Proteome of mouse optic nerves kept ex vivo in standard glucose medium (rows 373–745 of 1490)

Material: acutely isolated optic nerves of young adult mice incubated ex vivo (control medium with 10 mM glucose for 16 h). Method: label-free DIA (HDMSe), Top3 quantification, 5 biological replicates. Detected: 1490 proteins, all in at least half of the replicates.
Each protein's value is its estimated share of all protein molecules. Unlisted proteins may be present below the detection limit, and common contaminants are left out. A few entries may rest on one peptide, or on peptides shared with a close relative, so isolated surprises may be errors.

* Wars1 Tryptophan--tRNA ligase, cytoplasmic [0.048%]
* Rplp0 Large ribosomal subunit protein uL10 [0.048%]
* Omg Oligodendrocyte-myelin glycoprotein [0.047%]
* Napb Beta-soluble NSF attachment protein [0.047%]
* Capn2 Calpain-2 catalytic subunit [0.047%]
* Acadl Long-chain specific acyl-CoA dehydrogenase, mitochondrial [0.047%]
* Map2k1 Dual specificity mitogen-activated protein kinase kinase 1 [0.046%]
* Rab2a Ras-related protein Rab-2A [0.046%]
* Hadh Hydroxyacyl-coenzyme A dehydrogenase, mitochondrial [0.046%]
* Cadm4 Cell adhesion molecule 4 [0.046%]
* Ddah1 N(G),N(G)-dimethylarginine dimethylaminohydrolase 1 [0.046%]
* Aldh9a1 4-trimethylaminobutyraldehyde dehydrogenase [0.046%]
* Phb1 Prohibitin 1 [0.046%]
* Impa1 Inositol monophosphatase 1 [0.045%]
* Ube2d2 Ubiquitin-conjugating enzyme E2 D2 [0.045%]
* Ndufa4 Cytochrome c oxidase subunit NDUFA4 [0.045%]
* Cyb5r3 NADH-cytochrome b5 reductase 3 [0.045%]
* Ddah2 Putative hydrolase DDAH2 [0.045%]
* Tom1 Target of Myb1 membrane trafficking protein [0.045%]
* Asrgl1 Isoaspartyl peptidase/L-asparaginase [0.045%]
* Pafah1b1 Platelet-activating factor acetylhydrolase IB subunit beta [0.045%]
* Cfl2 Cofilin-2 [0.045%]
* Sfxn5 Sideroflexin-5 [0.044%]
* Atp5mj ATP synthase F(0) complex subunit j, mitochondrial [0.044%]
* Anln Anillin [0.044%]
* Oxct1 Succinyl-CoA:3-ketoacid coenzyme A transferase 1, mitochondrial [0.044%]
* Fhl1 Four and a half LIM domains protein 1 [0.044%]
* Rtn1 Reticulon-1 [0.044%]
* Nutf2 Nuclear transport factor 2 [0.044%]
* Cyrib CYFIP-related Rac1 interactor B [0.044%]
* Cct8 T-complex protein 1 subunit theta [0.044%]
* Ddx3x ATP-dependent RNA helicase DDX3X [0.043%]
* Slc2a1 Solute carrier family 2, facilitated glucose transporter member 1 [0.043%]
* Dlst Dihydrolipoyllysine-residue succinyltransferase component of 2-oxoglutarate dehydrogenase complex, mitochondrial [0.043%]
* Lamp1 Lysosome-associated membrane glycoprotein 1 [0.043%]
* Gng3 Guanine nucleotide-binding protein G(I)/G(S)/G(O) subunit gamma-3 [0.043%]
* Ap2a2 AP-2 complex subunit alpha-2 [0.043%]
* Sdha Succinate dehydrogenase [ubiquinone] flavoprotein subunit, mitochondrial [0.043%]
* Ogdh 2-oxoglutarate dehydrogenase complex component E1 [0.042%]
* Gpx4 Phospholipid hydroperoxide glutathione peroxidase GPX4 [0.042%]
* Fmod Fibromodulin [0.042%]
* Rab14 Ras-related protein Rab-14 [0.042%]
* Slc25a12 Electrogenic aspartate/glutamate antiporter SLC25A12, mitochondrial [0.042%]
* St13 Hsc70-interacting protein [0.042%]
* Lxn Latexin [0.042%]
* Ctsd Cathepsin D [0.042%]
* Ank3 Ankyrin-3 [0.042%]
* Mapre3 Microtubule-associated protein RP/EB family member 3 [0.042%]
* Npepps Puromycin-sensitive aminopeptidase [0.042%]
* Myl12b Myosin regulatory light chain 12B [0.041%]
* Hprt1 Hypoxanthine-guanine phosphoribosyltransferase [0.041%]
* Arhgef2 Rho guanine nucleotide exchange factor 2 [0.041%]
* Pcbp2 Poly(rC)-binding protein 2 [0.041%]
* Cp Ceruloplasmin [0.041%]
* Cmpk1 UMP-CMP kinase [0.041%]
* Pls3 Plastin-3 [0.041%]
* Rpsa Small ribosomal subunit protein uS2 [0.041%]
* Prnp Major prion protein [0.041%]
* Ndrg2 Protein NDRG2 [0.041%]
* Ckmt1 Creatine kinase U-type, mitochondrial [0.041%]
* Hspa2 Heat shock-related 70 kDa protein 2 [0.04%]
* Tcp1 T-complex protein 1 subunit alpha [0.04%]
* Rps10 Small ribosomal subunit protein eS10 [0.04%]
* Cndp2 Cytosolic non-specific dipeptidase [0.04%]
* Pfkp ATP-dependent 6-phosphofructokinase, platelet type [0.04%]
* Map1lc3b Microtubule-associated protein 1 light chain 3 beta [0.04%]
* Tst Thiosulfate sulfurtransferase [0.039%]
* Ube2v2 Ubiquitin-conjugating enzyme E2 variant 2 [0.039%]
* Aldh7a1 Alpha-aminoadipic semialdehyde dehydrogenase [0.039%]
* Kpnb1 Importin subunit beta-1 [0.039%]
* Rab11b Ras-related protein Rab-11B [0.039%]
* H2ax Histone H2AX [0.039%]
* Ppp2cb Serine/threonine-protein phosphatase 2A catalytic subunit beta isoform [0.039%]
* Vapa Vesicle-associated membrane protein-associated protein A [0.039%]
* Atp5f1c ATP synthase F(1) complex subunit gamma, mitochondrial [0.039%]
* G6pdx Glucose-6-phosphate 1-dehydrogenase X [0.039%]
* Tnnc2 Troponin C, skeletal muscle [0.039%]
* Tpm1 Tropomyosin alpha-1 chain [0.039%]
* Apod Apolipoprotein D [0.039%]
* Dynlrb1 Dynein light chain roadblock-type 1 [0.038%]
* Usp5 Ubiquitin carboxyl-terminal hydrolase 5 [0.038%]
* S100a11 Protein S100-A11 [0.038%]
* Ctnna1 Catenin alpha-1 [0.038%]
* Opalin Opalin [0.038%]
* Hmgcs1 Hydroxymethylglutaryl-CoA synthase, cytoplasmic [0.038%]
* Phb2 Prohibitin-2 [0.038%]
* Sucla2 Succinate--CoA ligase [ADP-forming] subunit beta, mitochondrial [0.038%]
* Cox7a2 Cytochrome c oxidase subunit 7A2, mitochondrial [0.038%]
* Atp6v1h V-type proton ATPase subunit H [0.038%]
* Cntn1 Contactin-1 [0.038%]
* Dcn Decorin [0.037%]
* Capzb F-actin-capping protein subunit beta [0.037%]
* Napa Alpha-soluble NSF attachment protein [0.037%]
* Atp5f1d ATP synthase F(1) complex subunit delta, mitochondrial [0.037%]
* Dync1li2 Cytoplasmic dynein 1 light intermediate chain 2 [0.037%]
* Ptpa Serine/threonine-protein phosphatase 2A activator [0.037%]
* Sccpdh Saccharopine dehydrogenase-like oxidoreductase [0.037%]
* Sfxn3 Sideroflexin-3 [0.037%]
* Cmtm5 CKLF-like MARVEL transmembrane domain-containing protein 5 [0.037%]
* Actr3 Actin-related protein 3 [0.036%]
* Esd S-formylglutathione hydrolase [0.036%]
* Hspe1 10 kDa heat shock protein, mitochondrial [0.036%]
* Mapre2 Microtubule-associated protein RP/EB family member 2 [0.036%]
* Lmnb1 Lamin-B1 [0.036%]
* Actr2 Actin-related protein 2 [0.036%]
* Atp2a2 Sarcoplasmic/endoplasmic reticulum calcium ATPase 2 [0.036%]
* Eif4h Eukaryotic translation initiation factor 4H [0.036%]
* Ppa1 Inorganic pyrophosphatase [0.036%]
* Rplp2 Large ribosomal subunit protein P2 [0.036%]
* Eif5a Eukaryotic translation initiation factor 5A-1 [0.036%]
* Hadhb Trifunctional enzyme subunit beta, mitochondrial [0.036%]
* Immt MICOS complex subunit Mic60 [0.035%]
* Fah Fumarylacetoacetase [0.035%]
* Lum Lumican [0.035%]
* Ppp2ca Serine/threonine-protein phosphatase 2A catalytic subunit alpha isoform [0.035%]
* Actr1b Beta-centractin [0.035%]
* Fdps Farnesyl pyrophosphate synthase [0.035%]
* Rtn3 Reticulon-3 [0.035%]
* Isoc2a Isochorismatase domain-containing protein 2A [0.035%]
* Reep5 Receptor expression-enhancing protein 5 [0.035%]
* Ak3 GTP:AMP phosphotransferase AK3, mitochondrial [0.035%]
* Arpc4 Actin-related protein 2/3 complex subunit 4 [0.035%]
* Nol3 Nucleolar protein 3 [0.035%]
* Ganab Neutral alpha-glucosidase AB [0.035%]
* Phyhipl Phytanoyl-CoA hydroxylase-interacting protein-like [0.035%]
* Rab5b Ras-related protein Rab-5B [0.035%]
* Eef1b Elongation factor 1-beta [0.034%]
* Vamp3 Vesicle-associated membrane protein 3 [0.034%]
* Hsd17b11 Estradiol 17-beta-dehydrogenase 11 [0.034%]
* Bdh1 D-beta-hydroxybutyrate dehydrogenase, mitochondrial [0.034%]
* Etfa Electron transfer flavoprotein subunit alpha, mitochondrial [0.034%]
* H2az1 Histone H2A.Z [0.034%]
* Rab1b Ras-related protein Rab-1B [0.034%]
* Cdc37 Hsp90 co-chaperone Cdc37 [0.034%]
* Ndufs1 NADH-ubiquinone oxidoreductase 75 kDa subunit, mitochondrial [0.033%]
* Dusp3 Dual specificity protein phosphatase 3 [0.033%]
* Plin3 Perilipin-3 [0.033%]
* Dlg2 Disks large homolog 2 [0.033%]
* Col6a1 Collagen alpha-1(VI) chain [0.033%]
* Ppib Peptidyl-prolyl cis-trans isomerase B [0.033%]
* Eef1d Elongation factor 1-delta [0.033%]
* Ndufa10 NADH dehydrogenase [ubiquinone] 1 alpha subcomplex subunit 10, mitochondrial [0.033%]
* Slc25a1 Tricarboxylate transport protein, mitochondrial [0.033%]
* Cdh2 Cadherin-2 [0.033%]
* Cyc1 Cytochrome c1, heme protein, mitochondrial [0.033%]
* Hsd17b12 Very-long-chain 3-oxoacyl-CoA reductase [0.032%]
* Enoph1 Enolase-phosphatase E1 [0.032%]
* Aars1 Alanine--tRNA ligase, cytoplasmic [0.032%]
* Dctn1 Dynactin subunit 1 [0.032%]
* Skp1 S-phase kinase-associated protein 1 [0.032%]
* H1-0 Histone H1.0 [0.032%]
* Akr1a1 Aldo-keto reductase family 1 member A1 [0.032%]
* Ugt8 2-hydroxyacylsphingosine 1-beta-galactosyltransferase [0.032%]
* Pik3cg Phosphatidylinositol 4,5-bisphosphate 3-kinase catalytic subunit gamma isoform [0.032%]
* Ptma Prothymosin alpha [0.032%]
* Col6a2 Collagen alpha-2(VI) chain [0.032%]
* Ube2l3 Ubiquitin-conjugating enzyme E2 L3 [0.031%]
* Rps18 Small ribosomal subunit protein uS13 [0.031%]
* Mapk1 Mitogen-activated protein kinase 1 [0.031%]
* Cpm Carboxypeptidase M [0.031%]
* Lgals1 Galectin-1 [0.031%]
* Lsamp Limbic system-associated membrane protein [0.031%]
* Arl8b ADP-ribosylation factor-like protein 8B [0.031%]
* Psma5 Proteasome subunit alpha type-5 [0.031%]
* Eif4a1 Eukaryotic initiation factor 4A-I [0.031%]
* Cds2 Phosphatidate cytidylyltransferase 2 [0.031%]
* Ddx39b Spliceosome RNA helicase Ddx39b [0.031%]
* Gpx1 Glutathione peroxidase 1 [0.031%]
* Gna13 Guanine nucleotide-binding protein subunit alpha-13 [0.031%]
* Fkbp4 Peptidyl-prolyl cis-trans isomerase FKBP4 [0.031%]
* Snap25 Synaptosomal-associated protein 25 [0.031%]
* Dync1i2 Cytoplasmic dynein 1 intermediate chain 2 [0.031%]
* Pacsin1 Protein kinase C and casein kinase substrate in neurons protein 1 [0.031%]
* Rack1 Small ribosomal subunit protein RACK1 [0.031%]
* Sri Sorcin [0.031%]
* Rps20 Small ribosomal subunit protein uS10 [0.03%]
* Psma2 Proteasome subunit alpha type-2 [0.03%]
* Add2 Beta-adducin [0.03%]
* Jam3 Junctional adhesion molecule C [0.03%]
* Arvcf Splicing regulator ARVCF [0.03%]
* Otub1 Ubiquitin thioesterase OTUB1 [0.03%]
* Eef1g Elongation factor 1-gamma [0.03%]
* Synj1 Synaptojanin-1 [0.03%]
* Atp6v1c1 V-type proton ATPase subunit C 1 [0.03%]
* Hnrnph2 Heterogeneous nuclear ribonucleoprotein H2 [0.03%]
* Flna Filamin-A [0.03%]
* Dpp4 Dipeptidyl peptidase 4 [0.03%]
* Arl3 ADP-ribosylation factor-like protein 3 [0.03%]
* Hibadh 3-hydroxyisobutyrate dehydrogenase, mitochondrial [0.03%]
* Ap2m1 AP-2 complex subunit mu [0.03%]
* Ehd3 EH domain-containing protein 3 [0.03%]
* Carhsp1 Calcium-regulated heat stable protein 1 [0.03%]
* Ndufa13 NADH dehydrogenase [ubiquinone] 1 alpha subcomplex subunit 13 [0.03%]
* Idh3g Isocitrate dehydrogenase [NAD] subunit gamma 1, mitochondrial [0.029%]
* Dnm1l Dynamin-1-like protein [0.029%]
* Tmod2 Tropomodulin-2 [0.029%]
* Ptges3 Prostaglandin E synthase 3 [0.029%]
* Myh4 Myosin-4 [0.029%]
* Cit Citron Rho-interacting kinase [0.029%]
* Atp5mk ATP synthase F(0) complex subunit k, mitochondrial [0.029%]
* Psmb4 Proteasome subunit beta type-4 [0.029%]
* Hnrnpab Heterogeneous nuclear ribonucleoprotein A/B [0.029%]
* Rab5a Ras-related protein Rab-5A [0.029%]
* Pc Pyruvate carboxylase, mitochondrial [0.029%]
* Psma6 Proteasome subunit alpha type-6 [0.029%]
* Rufy3 Protein RUFY3 [0.029%]
* Rab32 Ras-related protein Rab-32 [0.029%]
* Ephx1 Epoxide hydrolase 1 [0.029%]
* Myl6 Myosin light polypeptide 6 [0.029%]
* Myo9a Unconventional myosin-IXa [0.028%]
* Rps3 Small ribosomal subunit protein uS3 [0.028%]
* Dars1 Aspartate--tRNA ligase, cytoplasmic [0.028%]
* Ddost Dolichyl-diphosphooligosaccharide--protein glycosyltransferase 48 kDa subunit [0.028%]
* Ap2a1 AP-2 complex subunit alpha-1 [0.028%]
* Arf6 ADP-ribosylation factor 6 [0.028%]
* Dnm3 Dynamin-3 [0.028%]
* Ppp1r7 Protein phosphatase 1 regulatory subunit 7 [0.028%]
* Ola1 Obg-like ATPase 1 [0.028%]
* Hspa1a Heat shock 70 kDa protein 1A [0.028%]
* Gng7 Guanine nucleotide-binding protein G(I)/G(S)/G(O) subunit gamma-7 [0.028%]
* Pcyox1 Prenylcysteine oxidase 1 [0.028%]
* Emb Embigin [0.028%]
* Ube2v1 Ubiquitin-conjugating enzyme E2 variant 1 [0.028%]
* Calb1 Calbindin [0.028%]
* Cend1 Cell cycle exit and neuronal differentiation protein 1 [0.028%]
* Ptprd Receptor-type tyrosine-protein phosphatase delta [0.028%]
* Ezr Ezrin [0.028%]
* Adk Adenosine kinase [0.028%]
* Rpl7 Large ribosomal subunit protein uL30 [0.028%]
* Kif15 Kinesin-like protein KIF15 [0.028%]
* Hnrnpu Heterogeneous nuclear ribonucleoprotein U [0.027%]
* Sncb Beta-synuclein [0.027%]
* Mapre1 Microtubule-associated protein RP/EB family member 1 [0.027%]
* Anxa3 Annexin A3 [0.027%]
* Ttc28 Tetratricopeptide repeat protein 28 [0.027%]
* Sars1 Serine--tRNA ligase, cytoplasmic [0.027%]
* Anxa7 Annexin A7 [0.027%]
* Ctnnb1 Catenin beta-1 [0.027%]
* Tln1 Talin-1 [0.027%]
* Myh9 Myosin-9 [0.027%]
* Bpnt1 3'(2'),5'-bisphosphate nucleotidase 1 [0.027%]
* Tf Serotransferrin [0.027%]
* Aco1 Cytoplasmic aconitate hydratase [0.027%]
* Cavin1 Caveolae-associated protein 1 [0.027%]
* Atp2a1 Sarcoplasmic/endoplasmic reticulum calcium ATPase 1 [0.027%]
* Add3 Gamma-adducin [0.027%]
* Vps35 Vacuolar protein sorting-associated protein 35 [0.027%]
* Gna11 Guanine nucleotide-binding protein subunit alpha-11 [0.027%]
* Rab3a Ras-related protein Rab-3A [0.027%]
* Echs1 Enoyl-CoA hydratase, mitochondrial [0.026%]
* Picalm Phosphatidylinositol-binding clathrin assembly protein [0.026%]
* Rps13 Small ribosomal subunit protein uS15 [0.026%]
* Fam177a1 Protein FAM177A1 [0.026%]
* Gpm6a Neuronal membrane glycoprotein M6-a [0.026%]
* Maoa Amine oxidase [flavin-containing] A [0.026%]
* Fus RNA-binding protein FUS [0.026%]
* Ncdn Neurochondrin [0.026%]
* Pnp Purine nucleoside phosphorylase [0.026%]
* Hebp1 Heme-binding protein 1 [0.026%]
* Ugp2 UTP--glucose-1-phosphate uridylyltransferase [0.026%]
* Hnrnpa1 Heterogeneous nuclear ribonucleoprotein A1 [0.026%]
* Psmb3 Proteasome subunit beta type-3 [0.026%]
* Ranbp1 Ran-specific GTPase-activating protein [0.025%]
* Rdx Radixin [0.025%]
* Gmfb Glia maturation factor beta [0.025%]
* Hnrnpl Heterogeneous nuclear ribonucleoprotein L [0.025%]
* Gng2 Guanine nucleotide-binding protein G(I)/G(S)/G(O) subunit gamma-2 [0.025%]
* Amph Amphiphysin [0.025%]
* Macroh2a1 Core histone macro-H2A.1 [0.025%]
* Mpc1 Mitochondrial pyruvate carrier 1 [0.025%]
* Rev1 DNA repair protein REV1 [0.025%]
* Hsd17b10 3-hydroxyacyl-CoA dehydrogenase type-2 [0.025%]
* Cyb5a Cytochrome b5 [0.025%]
* Hnrnpd Heterogeneous nuclear ribonucleoprotein D0 [0.025%]
* Cox6c Cytochrome c oxidase subunit 6C [0.025%]
* Rps16 Small ribosomal subunit protein uS9 [0.025%]
* Blmh Bleomycin hydrolase [0.025%]
* Mpc2 Mitochondrial pyruvate carrier 2 [0.025%]
* Necab3 N-terminal EF-hand calcium-binding protein 3 [0.025%]
* C1qbp Complement component 1 Q subcomponent-binding protein, mitochondrial [0.025%]
* Tpm4 Tropomyosin alpha-4 chain [0.025%]
* Bcat1 Branched-chain-amino-acid aminotransferase, cytosolic [0.025%]
* Dnajc5 DnaJ homolog subfamily C member 5 [0.024%]
* Osbpl1a Oxysterol-binding protein-related protein 1 [0.024%]
* Rps2 Small ribosomal subunit protein uS5 [0.024%]
* Ap1b1 AP-1 complex subunit beta-1 [0.024%]
* Gss Glutathione synthetase [0.024%]
* Gng4 Guanine nucleotide-binding protein G(I)/G(S)/G(O) subunit gamma-4 [0.024%]
* Cox5a Cytochrome c oxidase subunit 5A, mitochondrial [0.024%]
* Rpl18 Large ribosomal subunit protein eL18 [0.024%]
* Rpl15 Large ribosomal subunit protein eL15 [0.024%]
* Jup Junction plakoglobin [0.024%]
* Slc2a3 Solute carrier family 2, facilitated glucose transporter member 3 [0.024%]
* Ndufa2 NADH dehydrogenase [ubiquinone] 1 alpha subcomplex subunit 2 [0.024%]
* Rpn1 Dolichyl-diphosphooligosaccharide--protein glycosyltransferase subunit 1 [0.024%]
* Ddx5 Probable ATP-dependent RNA helicase DDX5 [0.024%]
* Nherf1 Na(+)/H(+) exchange regulatory cofactor NHE-RF1 [0.024%]
* Arpc2 Actin-related protein 2/3 complex subunit 2 [0.024%]
* Cbr1 Carbonyl reductase [NADPH] 1 [0.024%]
* Prps1 Ribose-phosphate pyrophosphokinase 1 [0.024%]
* Cnrip1 CB1 cannabinoid receptor-interacting protein 1 [0.024%]
* Rab6b Ras-related protein Rab-6B [0.024%]
* Uqcrfs1 Cytochrome b-c1 complex subunit Rieske, mitochondrial [0.024%]
* Llgl1 Lethal(2) giant larvae protein homolog 1 [0.024%]
* RTRAF RNA transcription, translation and transport factor protein [0.024%]
* Slc25a11 Mitochondrial 2-oxoglutarate/malate carrier protein [0.023%]
* Atp6v0c V-type proton ATPase 16 kDa proteolipid subunit c [0.023%]
* Atp2b2 Plasma membrane calcium-transporting ATPase 2 [0.023%]
* Rpl23 Large ribosomal subunit protein uL14 [0.023%]
* Snx1 Sorting nexin-1 [0.023%]
* Pdlim5 PDZ and LIM domain protein 5 [0.023%]
* Ppp1r14a Protein phosphatase 1 regulatory subunit 14A [0.023%]
* Cab39 Calcium-binding protein 39 [0.023%]
* Aldh1l1 Cytosolic 10-formyltetrahydrofolate dehydrogenase [0.023%]
* Palm Paralemmin-1 [0.023%]
* Flnc Filamin-C [0.023%]
* Nmral1 NmrA-like family domain-containing protein 1 [0.023%]
* Psmb2 Proteasome subunit beta type-2 [0.023%]
* Gnb4 Guanine nucleotide-binding protein subunit beta-4 [0.023%]
* Rnf213 E3 ubiquitin-protein ligase RNF213 [0.023%]
* Hpcal1 Hippocalcin-like protein 1 [0.023%]
* Psmb1 Proteasome subunit beta type-1 [0.023%]
* Tenm3 Teneurin-3 [0.023%]
* Ndufv1 NADH dehydrogenase [ubiquinone] flavoprotein 1, mitochondrial [0.023%]
* Ipo5 Importin-5 [0.023%]
* Eif4a2 Eukaryotic initiation factor 4A-II [0.022%]
* Ddt D-dopachrome decarboxylase [0.022%]
* Camk2d Calcium/calmodulin-dependent protein kinase type II subunit delta [0.022%]
* Snap91 Clathrin coat assembly protein AP180 [0.022%]
* Ehd1 EH domain-containing protein 1 [0.022%]
* Vkorc1 Vitamin K epoxide reductase complex subunit 1 [0.022%]
* Rps19 Small ribosomal subunit protein eS19 [0.022%]
* Anxa1 Annexin A1 [0.022%]
* Nptn Neuroplastin [0.022%]
* Hsd17b4 Peroxisomal multifunctional enzyme type 2 [0.022%]
* Kras GTPase KRas [0.022%]
* Me1 NADP-dependent malic enzyme [0.022%]
* Myl1 Myosin light chain 1/3, skeletal muscle isoform [0.022%]
* Ppp2r2a Serine/threonine-protein phosphatase 2A 55 kDa regulatory subunit B alpha isoform [0.022%]
* Ndufa6 NADH dehydrogenase [ubiquinone] 1 alpha subcomplex subunit 6 [0.022%]
* Crip2 Cysteine-rich protein 2 [0.022%]
* Lypla2 Acyl-protein thioesterase 2 [0.022%]
* Rnh1 Ribonuclease inhibitor [0.022%]
* Rbbp9 Serine hydrolase RBBP9 [0.022%]
* Gstm7 Glutathione S-transferase Mu 7 [0.022%]
* Cav1 Caveolin-1 [0.021%]
* Hacd3 Very-long-chain (3R)-3-hydroxyacyl-CoA dehydratase 3 [0.021%]
* Pabpc1 Polyadenylate-binding protein 1 [0.021%]
* Atic Bifunctional purine biosynthesis protein ATIC [0.021%]
* Tom1l2 TOM1-like protein 2 [0.021%]
* Clic1 Chloride intracellular channel protein 1 [0.021%]
* Ppp3r1 Calcineurin subunit B type 1 [0.021%]
* Rras2 Ras-related protein R-Ras2 [0.021%]
* Wbp2 WW domain-binding protein 2 [0.021%]
* Sfxn1 Sideroflexin-1 [0.021%]
* Lancl2 LanC-like protein 2 [0.021%]
* Ndufs2 NADH dehydrogenase [ubiquinone] iron-sulfur protein 2, mitochondrial [0.021%]
* Ncam2 Neural cell adhesion molecule 2 [0.021%]
* Pdia4 Protein disulfide-isomerase A4 [0.021%]
* Cd44 CD44 antigen [0.02%]
* Acaa2 3-ketoacyl-CoA thiolase, mitochondrial [0.02%]
* Acsl6 Long-chain-fatty-acid--CoA ligase 6 [0.02%]
* Ppp3ca Protein phosphatase 3 catalytic subunit alpha [0.02%]
* Rpl10 Large ribosomal subunit protein uL16 [0.02%]
* Coro1c Coronin-1C [0.02%]
* Lgals3 Galectin-3 [0.02%]
* Cntfr Ciliary neurotrophic factor receptor subunit alpha [0.02%]
* Scp2 Sterol carrier protein 2 [0.02%]
* Inca1 Protein INCA1 [0.02%]
* Cryzl2 Quinone oxidoreductase-like protein 2 [0.02%]
* Fermt2 Fermitin family homolog 2 [0.02%]
* Cd59a CD59A glycoprotein [0.02%]
* Psma7 Proteasome subunit alpha type-7 [0.02%]